rps102, Small ribosomal subunit protein eS1B in Schizosaccharomyces pombe

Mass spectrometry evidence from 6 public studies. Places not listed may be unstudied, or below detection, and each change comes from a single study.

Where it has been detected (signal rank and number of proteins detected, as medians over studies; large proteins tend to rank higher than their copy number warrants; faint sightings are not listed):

  cultured cells  no. 48 of 1800 (4 studies, 29 to 140)

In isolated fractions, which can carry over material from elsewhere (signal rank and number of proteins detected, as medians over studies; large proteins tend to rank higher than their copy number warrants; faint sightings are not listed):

  cultured cells, culture medium  no. 61 of 2800 (1 study)

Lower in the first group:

  Schizosaccharomyces pombe whole-cell lysates; phosphate-free medium for 4 h vs before starvation: 1.4x
  Schizosaccharomyces pombe whole-cell lysates; phosphate-free medium for 8 h vs before starvation: 2.5x
  Schizosaccharomyces pombe whole-cell lysates; phosphate-free medium for 12 h vs before starvation: 3.2x
  Schizosaccharomyces pombe whole-cell lysates; phosphate-free medium for 24 h vs before starvation: 4.5x